PTP4A2, Protein tyrosine phosphatase type IVA 2, Homo sapiens (entries 1 to 224 of 448)

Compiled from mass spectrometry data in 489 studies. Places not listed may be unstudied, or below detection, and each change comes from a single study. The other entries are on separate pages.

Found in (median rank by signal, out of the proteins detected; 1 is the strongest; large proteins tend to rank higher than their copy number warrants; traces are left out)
  IMR-90 cells; #200 of 7500 (1 study)
  ALL-SIL cells; #720 of 3300 (1 study)
  P12-ICHIKAWA cells; #830 of 3300 (1 study)
  NBL-S cells; #910 of 3900 (1 study)
  platelets; #820 of 3100 (5 studies, 640 to 1100)
  Ewing sarcoma cells; #1400 of 7300 (1 study)
  NLF cells; #1100 of 3600 (1 study)
  T47D cells; #1400 of 5900 (3 studies, 920 to 1400)
  PEER cells; #1100 of 3400 (1 study)
  A549-ACE2 cells (Homo sapiens with Severe acute respiratory syndrome coronavirus 2); #1400 of 5700 (1 study)
  T-ALL cells; #1700 of 7500 (1 study)
  blood platelets; #980 of 2600 (4 studies, 220 to 1700)
  A549-ACE2 cells (Homo sapiens with Severe acute respiratory syndrome-related coronavirus); #1500 of 5700 (1 study)
  patient-derived tumoroids; #1600 of 6600 (1 study)
  parietal cortex; #1200 of 3700 (1 study)
  HPB-ALL cells; #1100 of 3200 (1 study)
  KARPAS-45 cells; #1200 of 3400 (1 study)
  teratoma; #1200 of 3400 (1 study)
  medulloblastoma tumor; #1900 of 8300 (1 study)
  mammary xenograft tumor (Homo sapiens with Mus musculus); #2000 of 8100 (1 study)
  LNCaP AI cells; #1800 of 6700 (1 study)
  A549-ACE2 cells; #1700 of 5700 (1 study)
  CCRF-CEM cells; #1400 of 3600 (1 study)
  synovial fibroblasts; #1800 of 6000 (1 study)
  BLM cells; #2000 of 7700 (1 study)
  skin fibroblasts; #1600 of 4400 (3 studies, 1300 to 3000)
  Burkitt lymphoma tumor; #1600 of 4900 (1 study)
  neutrophils; #1700 of 5000 (1 study)
  microglia; #2100 of 7200 (1 study)
  RPMI-8226 cells; #2000 of 6200 (2 studies, 1700 to 2200)
  LM3 cells; #1800 of 5300 (1 study)
  SUP-T1 cells; #1300 of 2700 (2 studies, 1000 to 1600)
  H460 cells; #2000 of 6500 (1 study)
  SK-MEL-147 cells; #2300 of 8000 (1 study)
  HSB-2 cells; #1500 of 3300 (1 study)
  T cells; #1800 of 5100 (3 studies, 1600 to 2400)
  A431 cells; #2300 of 7900 (3 studies, 1900 to 5000)
  HMy2.C1R cells; #2300 of 7700 (1 study)
  LS174T cells; #1600 of 3500 (1 study)
  HFF-1 cells; #1800 of 4700 (4 studies, 1100 to 2500)
  pericytes (Homo sapiens with Human immunodeficiency virus 1 with Severe acute respiratory syndrome coronavirus 2); #2200 of 6500 (1 study)
  IMR-32 cells; #1500 of 3200 (1 study)
  pericytes; #2200 of 6500 (1 study)
  MOLT-16 cells; #1600 of 3400 (1 study)
  GAMG cells; #2300 of 7000 (2 studies, 1800 to 2800)
  SW480 cells; #2400 of 7900 (5 studies, 1600 to 4600)
  OECM-1 cells; #2300 of 6700 (1 study)
  foreskin fibroblasts; #2000 of 4900 (2 studies, 1200 to 2700)
  BT40 cells; #1900 of 4600 (1 study)
  Caki-2 cells; #1600 of 3300 (1 study)
  colon goblet cells; #2400 of 6800 (1 study)
  hippocampus; #2000 of 4700 (2 studies, 1700 to 2300)
  brain organoids (Homo sapiens with Oropouche virus); #2100 of 5200 (1 study)
  lentoid bodies; #2700 of 8700 (1 study)
  MO3.13 cells; #1600 of 3200 (1 study)
  HK-2 cells (Homo sapiens with Severe acute respiratory syndrome coronavirus 2); #1900 of 4300 (1 study)
  prefrontal cortex; #2700 of 8500 (1 study)
  brain; #2100 of 4900 (4 studies, 1000 to 3500)
  SUIT-2 cells; #1500 of 2500 (1 study)
  SK-MEL-239 cells; #2100 of 4700 (1 study)
  CA1 region of hippocampus; #2200 of 5300 (1 study)
  PC-3 cells; #2300 of 5800 (6 studies, 1100 to 2900)
  pericytes (Homo sapiens with Severe acute respiratory syndrome coronavirus 2); #2400 of 6500 (1 study)
  occipital cortex; #1900 of 3800 (1 study)
  Capan-2 cells; #2100 of 4900 (1 study)
  frontal cortex; #2000 of 4100 (3 studies, 2000 to 2300)
  SD-1 cells; #2300 of 5700 (1 study)
  NCI-H1975 cells; #2700 of 7900 (1 study)
  thoracic aorta; #2500 of 6800 (1 study)
  Ramos cells; #2300 of 5500 (4 studies, 940 to 2500)
  THP-1 macrophages; #2200 of 5200 (4 studies, 1800 to 3000)
  H441 cells; #2700 of 7700 (2 studies, 2000 to 3500)
  HEL cells; #2300 of 5500 (1 study)
  BT-474 cells; #2800 of 8000 (2 studies)
  Huh7 xenograft tumor (Homo sapiens with Mus musculus); #2100 of 4400 (1 study)
  naive T cells; #2300 of 5400 (1 study)
  induced neurons; #3000 of 8700 (2 studies, 1600 to 4300)
  coronary artery smooth muscle cells; #2000 of 3800 (1 study)
  bone marrow mesenchymal stromal cells; #2400 of 5800 (1 study)
  LOUCY cells; #1900 of 3600 (1 study)
  mobilized peripheral blood CD34+ cells; #2900 of 8300 (1 study)
  ECRF24 cells; #1800 of 3300 (1 study)
  SK-N-BE(2) cells; #2600 of 6600 (2 studies, 2000 to 3200)
  SW48 cells; #1900 of 3400 (1 study)
  RPE1 cells; #2100 of 4300 (2 studies, 2100 to 2200)
  premotor cortex; #2000 of 3700 (1 study)
  MOLT-4 cells; #2300 of 5000 (1 study)
  MRC-5 cells (Homo sapiens with Simian adenovirus Y25 with Severe acute respiratory syndrome coronavirus 2); #2500 of 5900 (1 study)
  HPNE cells; #2300 of 4900 (1 study)
  iPSC-derived midbrain dopaminergic neurons; #2700 of 6800 (2 studies, 1200 to 4200)
  Caki-1 cells; #1900 of 3400 (1 study)
  iPSC-derived neurons; #2700 of 6800 (6 studies, 1500 to 5000)
  JeKo-1 cells; #2500 of 5500 (1 study)
  colon mucosa; #2200 of 4600 (2 studies, 2100 to 2400)
  Ewing sarcoma xenograft tumors (Homo sapiens with Mus musculus); #2500 of 5600 (1 study)
  breast tumor; #2300 of 4600 (3 studies, 2100 to 3200)
  MRC-5 cells; #2600 of 5900 (1 study)
  embryonic stem cells; #2800 of 7200 (3 studies, 2400 to 6100)
  telencephalic organoids; #2600 of 5900 (1 study)
  HPAC cells; #2200 of 4300 (2 studies, 1500 to 2900)
  LX-2 cells; #2900 of 7300 (2 studies, 2800 to 3000)
  cortical organoids; #2400 of 4800 (1 study)
  HFF-1 cells (Homo sapiens with Human betaherpesvirus 5); #2400 of 5100 (1 study)
  neural progenitor cells; #2900 of 7300 (3 studies, 2700 to 5200)
  dental pulp stem cells; #2200 of 4400 (1 study)
  dermal fibroblasts; #2600 of 5700 (4 studies, 2000 to 4000)
  ACHN cells; #2000 of 3400 (1 study)
  Panc-1 cells; #2700 of 6200 (6 studies, 1500 to 3500)
  BT-20 cells; #3100 of 8100 (1 study)
  SKOV3-IP1 cells; #2700 of 6300 (1 study)
  ME-1 cells; #2600 of 5800 (1 study)
  CD4+CCR6+ T cells; #2400 of 5000 (1 study)
  neural stem cell spheroids; #1800 of 2600 (1 study)
  bladder cancer cell lines; #2400 of 4900 (1 study)
  Jurkat cells; #2900 of 6800 (11 studies, middle half 2000 to 3400)
  HT-1080 cells; #2400 of 4600 (4 studies, 1800 to 4500)
  K029A cells; #2800 of 6600 (1 study)
  iPSC-derived microglia; #2900 of 6700 (2 studies, 2600 to 3100)
  temporal lobe; #2100 of 3800 (1 study)
  mesenchymal stem cells; #3000 of 7500 (1 study)
  activated CD4+ T cells; #2100 of 3400 (1 study)
  HEK293T cells; #2700 of 6100 (20 studies, middle half 2300 to 3400)
  SH-SY5Y cells; #3000 of 7500 (9 studies, middle half 2900 to 3800)
  HEK293 cells; #3000 of 7100 (21 studies, middle half 2000 to 4200)
  iris; #1900 of 2800 (1 study)
  leukemic stem/progenitor cells; #3100 of 7800 (1 study)
  colon; #2300 of 4400 (3 studies, 2100 to 3800)
  cerebellum; #1900 of 2900 (1 study)
  bone marrow mesenchymal progenitor cells; #2100 of 3500 (1 study)
  MDA-MB-468 cells; #3700 of 11000 (1 study)
  fibroblasts; #2800 of 6100 (2 studies, 2400 to 3200)
  SW480 and SW620 cells; #2200 of 3700 (1 study)
  A549 cells; #3000 of 7200 (13 studies, middle half 2500 to 3600)
  SW1463 cells; #3300 of 8600 (1 study)
  A549-hACE2 cells (Homo sapiens with Severe acute respiratory syndrome coronavirus 2); #2900 of 6700 (1 study)
  K562 cells; #2800 of 6200 (15 studies, middle half 2300 to 3200)
  monocyte-derived macrophages; #2700 of 5700 (4 studies, 2400 to 4100)
  memory T cells; #2700 of 5500 (1 study)
  A549-hACE2 cells; #2900 of 6700 (1 study)
  pancreatic islets; #2700 of 5800 (2 studies, 2200 to 3300)
  KM12L4a cells; #2700 of 5600 (1 study)
  HUVEC; #3300 of 8500 (3 studies, 1600 to 5400)
  MD55A3 cells; #3200 of 7700 (1 study)
  DLD-1 cells; #2900 of 6600 (5 studies, 1700 to 3200)
  lymphoma cell lines; #3400 of 9100 (1 study)
  U2OS cells; #3000 of 6600 (11 studies, middle half 1900 to 3900)
  MDA-MB-231 cells; #2900 of 6400 (9 studies, middle half 2600 to 3400)
  exocrine pancreas parenchyma; #2800 of 5900 (1 study)
  ovarian tumor; #3000 of 6800 (2 studies, 2900 to 3200)
  valve interstitial cells; #3200 of 7600 (1 study)
  HCT-15 cells; #2700 of 5400 (1 study)
  MCF-7 cells; #3000 of 6900 (11 studies, middle half 2300 to 3600)
  SW620 cells; #3000 of 6500 (3 studies, 1500 to 4500)
  MM6 cells; #2800 of 5900 (1 study)
  HCT116 cells; #3000 of 6700 (17 studies, middle half 2600 to 4100)
  HepG2 cells; #3200 of 7700 (9 studies, middle half 2500 to 4700)
  SK-OV-3 cells; #2300 of 3900 (3 studies, 2000 to 2400)
  frontal lobe; #2000 of 3000 (1 study)
  A2780 cells; #3200 of 7600 (2 studies, 2800 to 3700)
  induced pluripotent stem cells; #3300 of 7900 (9 studies, middle half 2400 to 4200)
  RD cells; #3300 of 7700 (2 studies)
  KG-1 cells; #2900 of 6000 (1 study)
  exocrine pancreas; #3100 of 6700 (1 study)
  Mono-Mac-6 cells; #2900 of 6000 (1 study)
  OCI-Ly1 cells; #3300 of 7900 (1 study)
  gingival fibroblasts (Homo sapiens with Human alphaherpesvirus 1); #2700 of 5200 (1 study)
  H1299 cells; #3300 of 7500 (2 studies, 2200 to 4400)
  aortic smooth muscle cells; #2700 of 5300 (1 study)
  HT-29 cells; #3100 of 6800 (5 studies, 1600 to 3500)
  induced regulatory T cells; #2200 of 3500 (1 study)
  blastocyst; #2900 of 5800 (1 study)
  MCF10A cells; #3500 of 8300 (2 studies, 3100 to 3800)
  pancreas; #2800 of 5400 (2 studies, 1900 to 3700)
  SK-MEL-28 cells; #3200 of 7000 (2 studies, 2100 to 4200)
  SaOS-2 cells; #3200 of 7000 (1 study)
  iPSC-derived macrophages; #3700 of 9100 (1 study)
  meibomian gland carcinoma cells; #2300 of 3800 (1 study)
  embryoid bodies; #3300 of 7200 (1 study)
  KG-1a cells; #3000 of 6000 (1 study)
  white matter; #2800 of 5200 (2 studies, 2500 to 3100)
  SKM-1 cells; #3000 of 6000 (1 study)
  SU.86.86 cells; #3400 of 7900 (1 study)
  MelJuSo cells; #3200 of 6700 (1 study)
  iPSC-derived midbrain progenitor cells; #3200 of 6700 (1 study)
  A549 cells (Homo sapiens with Influenza B virus); #2800 of 5300 (1 study)
  osteoblasts; #3300 of 7100 (1 study)
  high-grade glioma; #2600 of 4600 (1 study)
  medulloblastoma; #3400 of 7700 (2 studies, 1900 to 4900)
  jejunal enteroids; #3200 of 6700 (1 study)
  RKO cells; #3300 of 7100 (4 studies, 3000 to 4700)
  gastric cancer cell lines; #3400 of 7500 (1 study)
  CD4+ T cells; #3400 of 7700 (2 studies, 3400 to 3500)
  HPAF-II cells; #2800 of 4900 (1 study)
  jejunal enterocytes; #3100 of 6200 (1 study)
  SeAx cells; #2300 of 3500 (1 study)
  skeletal muscle fibers; #2200 of 3200 (1 study)
  HEL92.1.7 cells; #3000 of 5800 (1 study)
  intestinal epithelial cell monolayers; #2900 of 5500 (1 study)
  kidney tubular epithelial cells; #3800 of 9200 (1 study)
  PLB-985 cells; #3000 of 5900 (1 study)
  AML cells; #3100 of 6200 (2 studies, 2600 to 3700)
  ERα-CALUX cells; #2700 of 4700 (1 study)
  sperm; #3300 of 6800 (2 studies, 2500 to 4000)
  OVCAR-3 cells; #3700 of 8700 (2 studies, 3300 to 4100)
  blood neutrophils; #2700 of 4800 (2 studies, 2600 to 2900)
  anterior lens capsule; #3000 of 5500 (1 study)
  MIA PaCa-2 cells; #2900 of 5200 (5 studies, 2500 to 4500)
  A549 cells (Homo sapiens with Human adenovirus C serotype 5); #3000 of 5600 (1 study)
  2-cell embryo; #3100 of 6100 (1 study)
  cerebral cortex; #3200 of 6200 (2 studies, 2700 to 3600)
  macrophages; #2500 of 3900 (1 study)
  granulosa cells; #3100 of 5700 (1 study)
  U-87 MG cells; #3600 of 7900 (2 studies, 3100 to 4100)
  Kasumi-1 cells; #2900 of 5000 (2 studies, 2800 to 3000)
  endothelial cells; #2700 of 4300 (1 study)
  COR-L24 cells; #3800 of 8500 (1 study)
  hepatocytes; #2700 of 4500 (1 study)
  HCCLM3 cells; #3100 of 5800 (1 study)
  SUM159PT cells; #3200 of 6000 (2 studies, 2200 to 4200)
  prostate cancer cells; #4000 of 9600 (1 study)
  colon organoids; #3500 of 7500 (1 study)
  CD34+ hematopoietic stem/progenitor cells; #3400 of 7000 (1 study)
  germinal vesicle oocytes; #3200 of 6000 (1 study)
  MEG-01 cells; #3500 of 7300 (2 studies, 2700 to 4400)